## FACT complex subunit SSRP1 (SSRP1), Equus caballus

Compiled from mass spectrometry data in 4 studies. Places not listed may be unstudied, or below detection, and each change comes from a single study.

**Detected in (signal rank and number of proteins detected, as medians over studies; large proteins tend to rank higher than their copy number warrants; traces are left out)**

• superficial digital flexor tendon [#930 of 4600 (1 study)]
• common digital extensor tendon [#1100 of 3800 (1 study)]
• deep digital flexor tendon [#1300 of 3900 (1 study)]
• articular cartilage [#1400 of 3000 (1 study)]
• endometrium [#1200 of 2000 (1 study)]
• myofibroblasts [#2100 of 3200 (1 study)]